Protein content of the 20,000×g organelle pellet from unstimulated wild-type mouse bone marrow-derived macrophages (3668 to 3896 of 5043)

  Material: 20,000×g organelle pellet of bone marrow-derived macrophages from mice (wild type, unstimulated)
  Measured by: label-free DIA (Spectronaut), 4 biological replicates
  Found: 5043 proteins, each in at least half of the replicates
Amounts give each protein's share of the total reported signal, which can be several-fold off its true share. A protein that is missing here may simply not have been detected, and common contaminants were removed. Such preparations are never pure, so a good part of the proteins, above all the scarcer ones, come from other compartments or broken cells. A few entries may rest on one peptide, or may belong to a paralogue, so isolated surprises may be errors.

  Hacd3 Very-long-chain (3R)-3-hydroxyacyl-CoA dehydratase 3 [16 ppm, annotated in: endoplasmic reticulum]
  Gas2l3 GAS2-like protein 3 [16 ppm, annotated in: cytoplasm and cytoskeleton]
  Tbpl1 TATA box-binding protein-like 1 [16 ppm, annotated in: cytoplasm and nucleus]
  Selenot Thioredoxin reductase-like selenoprotein T [16 ppm, annotated in: endoplasmic reticulum]
  Ythdf1 YTH domain-containing family protein 1 [16 ppm, annotated in: cytoplasm and p-body]
  Tmem50b Transmembrane protein 50B [16 ppm, annotated in: endoplasmic reticulum and Golgi]
  Mat2b Methionine adenosyltransferase 2 subunit beta [16 ppm]
  Pik3r6 Phosphoinositide 3-kinase regulatory subunit 6 [16 ppm, annotated in: cytoplasm and cell membrane]
  Fcgr4 Low affinity immunoglobulin gamma Fc region receptor III-A [16 ppm, annotated in: cell membrane]
  Pip4p2 Type 2 phosphatidylinositol 4,5-bisphosphate 4-phosphatase [16 ppm, annotated in: late endosome membrane and lysosome]
  Cpeb4 Cytoplasmic polyadenylation element-binding protein 4 [16 ppm, annotated in: cytoplasm and cell projection]
  Fbxl20 F-box/LRR-repeat protein 20 [16 ppm, annotated in: cytoplasm]
  C1qtnf3 Complement C1q tumor necrosis factor-related protein 3 [16 ppm, annotated in: secreted]
  Wdr12 Ribosome biogenesis protein WDR12 [16 ppm, annotated in: nucleus and nucleolus]
  Uvrag UV radiation resistance-associated protein [16 ppm, annotated in: late endosome and lysosome]
  Usp46 Ubiquitin carboxyl-terminal hydrolase 46 [16 ppm, annotated in: cytoplasm]
  Gbe1 1,4-alpha-glucan-branching enzyme [16 ppm]
  Fez2 Fasciculation and elongation protein zeta-2 [16 ppm]
  Chaf1b Chromatin assembly factor 1 subunit B [16 ppm, annotated in: nucleus and cytoplasm]
  Flrt3 Leucine-rich repeat transmembrane protein FLRT3 [16 ppm, annotated in: cell membrane and presynaptic cell membrane]
  Sik3 Serine/threonine-protein kinase SIK3 [16 ppm, annotated in: cytoplasm]
  Gemin6 Gem-associated protein 6 [16 ppm, annotated in: nucleus and nucleoplasm]
  Ndufb4 NADH dehydrogenase [ubiquinone] 1 beta subcomplex subunit 4 [16 ppm, annotated in: mitochondrion]
  Tmem126a Transmembrane protein 126A [16 ppm, annotated in: mitochondrion]
  Avl9 Late secretory pathway protein AVL9 homolog [16 ppm, annotated in: recycling endosome and membrane]
  Pold2 DNA polymerase delta subunit 2 [16 ppm, annotated in: nucleus]
  Abhd16a Phosphatidylserine lipase ABHD16A [16 ppm, annotated in: membrane]
  Kcnk13 Potassium channel subfamily K member 13 [16 ppm, annotated in: cell membrane]
  Mrpl23 Large ribosomal subunit protein uL23m [16 ppm, annotated in: mitochondrion]
  Ndufs4 NADH dehydrogenase [ubiquinone] iron-sulfur protein 4, mitochondrial [16 ppm, annotated in: mitochondrion]
  Slamf9 SLAM family member 9 [16 ppm, annotated in: membrane]
  Ccl4 C-C motif chemokine 4 [16 ppm, annotated in: secreted]
  Ppm1b Protein phosphatase 1B [16 ppm, annotated in: cytoplasm and cytosol]
  Ivd Isovaleryl-CoA dehydrogenase, mitochondrial [16 ppm, annotated in: mitochondrion]
  Ppp2r5b Serine/threonine-protein phosphatase 2A 56 kDa regulatory subunit beta isoform [16 ppm, annotated in: cytoplasm]
  Derl2 Derlin-2 [16 ppm, annotated in: endoplasmic reticulum]
  Phpt1 14 kDa phosphohistidine phosphatase [16 ppm, annotated in: cytoplasm]
  Tra2a Transformer-2 protein homolog alpha [16 ppm, annotated in: nucleus]
  Dnph1 5-hydroxymethyl-dUMP N-hydrolase [16 ppm, annotated in: cytoplasm and nucleus]
  Gdi1 Rab GDP dissociation inhibitor alpha [16 ppm, annotated in: cytoplasm and Golgi]
  Opa1 Dynamin-like GTPase OPA1, mitochondrial [16 ppm, annotated in: mitochondrion]
  Nutf2 Nuclear transport factor 2 [16 ppm, annotated in: cytoplasm and cytosol]
  Zfp36l2 mRNA decay activator protein ZFP36L2 [16 ppm, annotated in: nucleus and cytoplasm]
  Dcakd Dephospho-CoA kinase domain-containing protein [16 ppm]
  Rnaset2a/Rnaset2b Ribonuclease T2-A [16 ppm, annotated in: secreted and lysosome]
  Gnl1 Guanine nucleotide-binding protein-like 1 [16 ppm]
  Pgs1 CDP-diacylglycerol--glycerol-3-phosphate 3-phosphatidyltransferase, mitochondrial [16 ppm, annotated in: mitochondrion]
  Armc1 Armadillo repeat-containing protein 1 [16 ppm, annotated in: cytoplasm and mitochondrion]
  Mrps34 Small ribosomal subunit protein mS34 [16 ppm, annotated in: mitochondrion]
  Mlf2 Myeloid leukemia factor 2 [16 ppm, annotated in: cytoplasm and nucleus]
  Kif4 Chromosome-associated kinesin KIF4 [16 ppm, annotated in: nucleus and chromosome]
  Ralgapa1 Ral GTPase-activating protein subunit alpha-1 [16 ppm, annotated in: cytoplasm and nucleus]
  Xpo7 Exportin-7 [16 ppm, annotated in: cytoplasm and nucleus]
  Filip1l Filamin A-interacting protein 1-like [16 ppm, annotated in: cytoplasm and membrane]
  Pnpla2 Patatin-like phospholipase domain-containing protein 2 [15 ppm, annotated in: lipid droplet and cell membrane]
  Uxt Protein UXT [15 ppm, annotated in: cytoplasm and nucleus]
  Golt1b Vesicle transport protein GOT1B [15 ppm, annotated in: Golgi]
  Chmp1a Charged multivesicular body protein 1a [15 ppm, annotated in: cytoplasm and endosome membrane]
  H2-T23 H-2 class I histocompatibility antigen, D-37 alpha chain [15 ppm, annotated in: membrane]
  Arfgef3 Brefeldin A-inhibited guanine nucleotide-exchange protein 3 [15 ppm, annotated in: cytoplasmic vesicle and secretory vesicle]
  Dcun1d1 DCN1-like protein 1 [15 ppm, annotated in: nucleus and cytoplasm]
  Mtmr3 Phosphatidylinositol-3,5-bisphosphate 3-phosphatase MTMR3 [15 ppm, annotated in: cytoplasm and cytosol]
  Kiaa0513 Uncharacterized protein KIAA0513 [15 ppm]
  Sra1 Steroid receptor RNA activator 1 [15 ppm, annotated in: nucleus and cytoplasm]
  Carm1 Histone-arginine methyltransferase CARM1 [15 ppm, annotated in: nucleus and cytoplasm]
  Lss Lanosterol synthase [15 ppm, annotated in: endoplasmic reticulum]
  Ndufs8 NADH dehydrogenase [ubiquinone] iron-sulfur protein 8, mitochondrial [15 ppm, annotated in: mitochondrion]
  Ascc1 Activating signal cointegrator 1 complex subunit 1 [15 ppm, annotated in: nucleus]
  Rspry1 RING finger and SPRY domain-containing protein 1 [15 ppm, annotated in: secreted]
  Hbs1l HBS1-like protein [15 ppm, annotated in: cytoplasm]
  Wdhd1 WD repeat and HMG-box DNA-binding protein 1 [15 ppm, annotated in: nucleus and nucleoplasm]
  Cnot8 CCR4-NOT transcription complex subunit 8 [15 ppm, annotated in: cytoplasm and nucleus]
  Tgfb1 Transforming growth factor beta-1 proprotein [15 ppm, annotated in: secreted and extracellular space]
  Ranbp3 Ran-binding protein 3 [15 ppm, annotated in: cytoplasm and nucleus]
  Carhsp1 Calcium-regulated heat stable protein 1 [15 ppm, annotated in: cytoplasm and p-body]
  Ppp1r14b Protein phosphatase 1 regulatory subunit 14B [15 ppm, annotated in: cytoplasm]
  Uckl1 Uridine-cytidine kinase-like 1 [15 ppm, annotated in: cytoplasm and nucleus]
  Naa30 N-alpha-acetyltransferase 30 [15 ppm, annotated in: cytoplasm and nucleus]
  Ska1 SKA complex subunit 1 [15 ppm, annotated in: cytoplasm and cytoskeleton]
  Akr7a2 Aflatoxin B1 aldehyde reductase member 2 [15 ppm, annotated in: mitochondrion and Golgi]
  Themis Protein THEMIS [15 ppm, annotated in: cytoplasm and nucleus]
  Aph1c Putative gamma-secretase subunit APH-1C [15 ppm, annotated in: membrane]
  Tfeb Transcription factor EB [15 ppm, annotated in: nucleus and cytoplasm]
  C2cd5 C2 domain-containing protein 5 [15 ppm, annotated in: cytoplasmic vesicle membrane and cytoplasm]
  Bad Bcl2-associated agonist of cell death [15 ppm, annotated in: mitochondrion and cytoplasm]
  Smarcc1 SWI/SNF complex subunit SMARCC1 [15 ppm, annotated in: nucleus and cytoplasm]
  Akap8 A-kinase anchor protein 8 [15 ppm, annotated in: nucleus and nucleolus]
  Pelo Protein pelota homolog [15 ppm, annotated in: cytoplasm]
  Sumo2 Small ubiquitin-related modifier 2 [15 ppm, annotated in: nucleus and pml body]
  Rbl1 Retinoblastoma-like protein 1 [15 ppm, annotated in: nucleus]
  Sap18 Histone deacetylase complex subunit SAP18 [15 ppm, annotated in: nucleus and cytoplasm]
  Uri1 Unconventional prefoldin RPB5 interactor [15 ppm, annotated in: nucleus and cytoplasm]
  Hibch 3-hydroxyisobutyryl-CoA hydrolase, mitochondrial [15 ppm, annotated in: mitochondrion]
  Comtd1 Catechol O-methyltransferase domain-containing protein 1 [15 ppm, annotated in: membrane]
  Lamtor5 Ragulator complex protein LAMTOR5 [15 ppm, annotated in: lysosome and cytoplasm]
  Stambpl1 AMSH-like protease [15 ppm]
  Hcfc1 Host cell factor 1 [15 ppm, annotated in: nucleus and cytoplasm]
  Srsf9 Serine/arginine-rich splicing factor 9 [15 ppm, annotated in: nucleus]
  Stx5 Syntaxin-5 [15 ppm, annotated in: endoplasmic reticulum and Golgi]
  Bccip BRCA2 and CDKN1A-interacting protein [15 ppm, annotated in: nucleus and cytoplasm]
  Siae Sialate O-acetylesterase [15 ppm, annotated in: lysosome and cytoplasm]
  Aspscr1 Tether containing UBX domain for GLUT4 [15 ppm, annotated in: endomembrane system and endoplasmic reticulum]
  Maoa Amine oxidase [flavin-containing] A [15 ppm, annotated in: mitochondrion]
  Thoc2 THO complex subunit 2 [15 ppm, annotated in: nucleus and cytoplasm]
  Poll DNA polymerase lambda [15 ppm, annotated in: nucleus]
  Gpalpp1 GPALPP motifs-containing protein 1 [15 ppm]
  Cmas N-acylneuraminate cytidylyltransferase [15 ppm, annotated in: nucleus]
  Htra2 Serine protease HTRA2, mitochondrial [15 ppm, annotated in: mitochondrion]
  Abi2 Abl interactor 2 [15 ppm, annotated in: cell projection and lamellipodium]
  Tax1bp3 Tax1-binding protein 3 [15 ppm, annotated in: cytoplasm and nucleus]
  Peds1 Plasmanylethanolamine desaturase 1 [15 ppm, annotated in: endoplasmic reticulum]
  Tmem104 Transmembrane protein 104 [15 ppm, annotated in: membrane]
  Tmem237 Transmembrane protein 237 [15 ppm, annotated in: membrane and cell projection]
  Pam16 Mitochondrial import inner membrane translocase subunit TIM16 [15 ppm, annotated in: mitochondrion]
  Wwp1 NEDD4-like E3 ubiquitin-protein ligase WWP1 [15 ppm, annotated in: cytoplasm and cell membrane]
  Parp1 Poly [ADP-ribose] polymerase 1 [15 ppm, annotated in: chromosome and nucleus]
  Slc7a7 Y+L amino acid transporter 1 [15 ppm, annotated in: basolateral cell membrane]
  Ppt2 Lysosomal thioesterase PPT2 [15 ppm, annotated in: lysosome]
  Selenof Selenoprotein F [15 ppm, annotated in: endoplasmic reticulum]
  Tbc1d1 TBC1 domain family member 1 [15 ppm, annotated in: nucleus]
  Acyp1 Acylphosphatase-1 [15 ppm]
  Cd1d1 Antigen-presenting glycoprotein CD1d1 [15 ppm, annotated in: cell membrane and endosome membrane]
  Sf3a2 Splicing factor 3A subunit 2 [15 ppm, annotated in: nucleus]
  Galm Galactose mutarotase [15 ppm, annotated in: cytoplasm]
  Parg Poly(ADP-ribose) glycohydrolase [15 ppm, annotated in: nucleus]
  Kif14 Kinesin-like protein KIF14 [15 ppm, annotated in: nucleus and cytoplasm]
  Tmlhe Trimethyllysine dioxygenase, mitochondrial [15 ppm, annotated in: mitochondrion]
  Mrpl46 Large ribosomal subunit protein mL46 [15 ppm, annotated in: mitochondrion]
  Lrrc75a Leucine-rich repeat-containing protein 75A [15 ppm]
  Csnk1e Casein kinase I isoform epsilon [14 ppm, annotated in: cytoplasm and nucleus]
  Ndufb1 NADH dehydrogenase [ubiquinone] 1 beta subcomplex subunit 1 [14 ppm, annotated in: mitochondrion]
  Acsl3 Fatty acid CoA ligase Acsl3 [14 ppm, annotated in: mitochondrion and peroxisome]
  Hnrnph2 Heterogeneous nuclear ribonucleoprotein H2 [14 ppm, annotated in: nucleus and nucleoplasm]
  Clec2d C-type lectin domain family 2 member D [14 ppm, annotated in: cell membrane]
  Hsdl1 Inactive hydroxysteroid dehydrogenase-like protein 1 [14 ppm, annotated in: mitochondrion]
  Bpnt2 Golgi-resident adenosine 3',5'-bisphosphate 3'-phosphatase [14 ppm, annotated in: Golgi]
  Timm23 Mitochondrial import inner membrane translocase subunit Tim23 [14 ppm, annotated in: mitochondrion]
  Myh4 Myosin-4 [14 ppm, annotated in: cytoplasm and myofibril]
  Hpf1 Histone PARylation factor 1 [14 ppm, annotated in: chromosome and nucleus]
  Cherp Calcium homeostasis endoplasmic reticulum protein [14 ppm, annotated in: cytoplasm and perinuclear region]
  Frmd4a FERM domain-containing protein 4A [14 ppm, annotated in: cytoplasm and cytoskeleton]
  Dcaf8 DDB1- and CUL4-associated factor 8 [14 ppm, annotated in: nucleus and cytoplasm]
  Ftsj3 pre-rRNA 2'-O-ribose RNA methyltransferase FTSJ3 [14 ppm, annotated in: nucleus and nucleolus]
  Wbp11 WW domain-binding protein 11 [14 ppm, annotated in: nucleus and cytoplasm]
  Maged1 Melanoma-associated antigen D1 [14 ppm, annotated in: nucleus and cytoplasm]
  Ssh3 Protein phosphatase Slingshot homolog 3 [14 ppm, annotated in: cytoplasm and cytoskeleton]
  Prkar2a cAMP-dependent protein kinase type II-alpha regulatory subunit [14 ppm, annotated in: cytoplasm and cell membrane]
  Nf1 Neurofibromin [14 ppm, annotated in: nucleus and nucleolus]
  Mrpl53 Large ribosomal subunit protein mL53 [14 ppm, annotated in: mitochondrion]
  Pten Phosphatidylinositol 3,4,5-trisphosphate 3-phosphatase and dual-specificity protein phosphatase PTEN [14 ppm, annotated in: cytoplasm and nucleus]
  Mrps23 Small ribosomal subunit protein mS23 [14 ppm, annotated in: mitochondrion]
  Baiap2l2 BAR/IMD domain-containing adapter protein 2-like 2 [14 ppm, annotated in: cell membrane and cell junction]
  Bnip3l BCL2/adenovirus E1B 19 kDa protein-interacting protein 3-like [14 ppm, annotated in: nucleus and endoplasmic reticulum]
  Hsbp1 Heat shock factor-binding protein 1 [14 ppm, annotated in: nucleus]
  Ptpn2 Tyrosine-protein phosphatase non-receptor type 2 [14 ppm, annotated in: endoplasmic reticulum and nucleus]
  Atp8a1 Phospholipid-transporting ATPase IA [14 ppm, annotated in: cytoplasmic vesicle and secretory vesicle]
  Ddx3y ATP-dependent RNA helicase DDX3Y [14 ppm, annotated in: cytoplasm and nucleus]
  Akap9 A-kinase anchor protein 9 [14 ppm, annotated in: Golgi and cytoplasm]
  Atg9a Autophagy-related protein 9A [14 ppm, annotated in: preautophagosomal structure membrane and cytoplasmic vesicle]
  Gmnn Geminin [14 ppm, annotated in: cytoplasm and nucleus]
  Sun1 SUN domain-containing protein 1 [14 ppm, annotated in: nucleus and cytoplasmic vesicle]
  Tra2b Transformer-2 protein homolog beta [14 ppm, annotated in: nucleus]
  Limk2 LIM domain kinase 2 [14 ppm, annotated in: cytoplasm and cytoskeleton]
  Pmpca Mitochondrial-processing peptidase subunit alpha [14 ppm, annotated in: mitochondrion]
  Rasgef1b Ras-GEF domain-containing family member 1B [14 ppm, annotated in: early endosome and late endosome]
  Wdr43 WD repeat-containing protein 43 [14 ppm, annotated in: nucleus and nucleolus]
  Vps37a Vacuolar protein sorting-associated protein 37A [14 ppm, annotated in: late endosome membrane and nucleus]
  Ifi204 Interferon-activable protein 204 [14 ppm, annotated in: nucleus and nucleolus]
  Thumpd1 THUMP domain-containing protein 1 [14 ppm]
  Rabep2 Rab GTPase-binding effector protein 2 [14 ppm, annotated in: cytoplasm and early endosome]
  Mtor Serine/threonine-protein kinase mTOR [14 ppm, annotated in: lysosome and endoplasmic reticulum]
  Prim1 DNA primase small subunit [14 ppm]
  Kifc1 Kinesin-like protein KIFC1 [14 ppm, annotated in: nucleus and cytoplasm]
  Clec10a C-type lectin domain family 10 member A [14 ppm, annotated in: membrane]
  Pld1 Phospholipase D1 [14 ppm, annotated in: cytoplasm and perinuclear region]
  Nipsnap1 Protein NipSnap homolog 1 [14 ppm, annotated in: mitochondrion]
  Gsdma Gasdermin-A [14 ppm, annotated in: cytoplasm and perinuclear region]
  Mprip Myosin phosphatase Rho-interacting protein [14 ppm, annotated in: cytoplasm and cytoskeleton]
  Eci1 Enoyl-CoA delta isomerase 1, mitochondrial [14 ppm, annotated in: mitochondrion]
  Wdtc1 WD and tetratricopeptide repeats protein 1 [14 ppm]
  Thoc6 THO complex subunit 6 homolog [14 ppm, annotated in: nucleus]
  Ndufa5 NADH dehydrogenase [ubiquinone] 1 alpha subcomplex subunit 5 [14 ppm, annotated in: mitochondrion]
  Tab2 TGF-beta-activated kinase 1 and MAP3K7-binding protein 2 [14 ppm, annotated in: membrane and endosome membrane]
  Fxyd2 Sodium/potassium-transporting ATPase subunit gamma [14 ppm, annotated in: membrane]
  Irf9 Interferon regulatory factor 9 [14 ppm, annotated in: nucleus]
  Sdf2l1 Stromal cell-derived factor 2-like protein 1 [14 ppm, annotated in: endoplasmic reticulum]
  Cdk7 Cyclin-dependent kinase 7 [14 ppm, annotated in: nucleus and cytoplasm]
  Slc39a11 Zinc transporter ZIP11 [14 ppm, annotated in: cell membrane and nucleus]
  Ca13 Carbonic anhydrase 13 [14 ppm]
  Ap4s1 AP-4 complex subunit sigma-1 [14 ppm, annotated in: Golgi]
  Pola2 DNA polymerase alpha subunit B [14 ppm, annotated in: nucleus]
  Ncbp2 Nuclear cap-binding protein subunit 2 [14 ppm, annotated in: nucleus and cytoplasm]
  Reep4 Receptor expression-enhancing protein 4 [14 ppm, annotated in: endoplasmic reticulum]
  Gdpd1 Lysophospholipase D GDPD1 [14 ppm, annotated in: cytoplasm and membrane]
  Mkln1 Muskelin [14 ppm, annotated in: cytoplasm and cytosol]
  Trim32 E3 ubiquitin-protein ligase TRIM32 [14 ppm, annotated in: cytoplasm]
  Ipo8 Importin-8 [14 ppm, annotated in: cytoplasm and nucleus]
  Trmt10a tRNA methyltransferase 10 homolog A [14 ppm, annotated in: nucleus and nucleolus]
  Pcca Propionyl-CoA carboxylase alpha chain, mitochondrial [14 ppm, annotated in: mitochondrion]
  Bop1 Ribosome biogenesis protein BOP1 [14 ppm, annotated in: nucleus and nucleolus]
  Slc27a1 Long-chain fatty acid transport protein 1 [14 ppm, annotated in: cell membrane and mitochondrion]
  Smarcd2 SWI/SNF-related matrix-associated actin-dependent regulator of chromatin subfamily D member 2 [14 ppm, annotated in: nucleus]
  Hccs Holocytochrome c-type synthase [14 ppm, annotated in: mitochondrion and membrane]
  Tlr4 Toll-like receptor 4 [14 ppm, annotated in: cell membrane and early endosome]
  Rnaseh2c Ribonuclease H2 subunit C [14 ppm, annotated in: nucleus]
  Mzt2 Mitotic-spindle organizing protein 2 [14 ppm, annotated in: cytoplasm and cytoskeleton]
  Nup188 Nucleoporin NUP188 [14 ppm, annotated in: nucleus and nuclear pore complex]
  Tdrd7 Tudor domain-containing protein 7 [14 ppm, annotated in: cytoplasm]
  Srgn Serglycin [14 ppm, annotated in: cytoplasmic granule and cytolytic granule]
  Tmem256 Transmembrane protein 256 [13 ppm, annotated in: membrane]
  Kdm3b Lysine-specific demethylase 3B [13 ppm, annotated in: nucleus]
  Hdac5 Histone deacetylase 5 [13 ppm, annotated in: nucleus and cytoplasm]
  Dnajc21 DnaJ homolog subfamily C member 21 [13 ppm, annotated in: cytoplasm and nucleus]
  Zfyve1 Zinc finger FYVE domain-containing protein 1 [13 ppm, annotated in: Golgi and endoplasmic reticulum]
  Eri1 3'-5' exoribonuclease 1 [13 ppm, annotated in: cytoplasm and nucleus]
  Slc31a2 Protein SLC31A2 [13 ppm, annotated in: membrane and cytoplasmic vesicle membrane]
  Spata13 Spermatogenesis-associated protein 13 [13 ppm, annotated in: cytoplasm and cell projection]
  Slc15a3 Solute carrier family 15 member 3 [13 ppm, annotated in: lysosome and endosome membrane]
  Zswim8 Zinc finger SWIM domain-containing protein 8 [13 ppm, annotated in: cytoplasm and cytosol]
  Hmga1 High mobility group protein HMG-I/HMG-Y [13 ppm, annotated in: nucleus and chromosome]
  Kiaa1671 Uncharacterized protein KIAA1671 [13 ppm]
  Atg2b Autophagy-related protein 2 homolog B [13 ppm, annotated in: preautophagosomal structure membrane and lipid droplet]
  Mfsd1 Lysosomal dipeptide transporter MFSD1 [13 ppm, annotated in: lysosome]
  Morc3 MORC family CW-type zinc finger protein 3 [13 ppm, annotated in: nucleus and nucleoplasm]
  Use1 Vesicle transport protein USE1 [13 ppm, annotated in: endoplasmic reticulum]
  Ccndbp1 Cyclin-D1-binding protein 1 [13 ppm, annotated in: cytoplasm and nucleus]
  Urm1 Ubiquitin-related modifier 1 [13 ppm, annotated in: cytoplasm]
  Rnf11 RING finger protein 11 [13 ppm, annotated in: early endosome and recycling endosome]
  Clybl Citramalyl-CoA lyase, mitochondrial [13 ppm, annotated in: mitochondrion]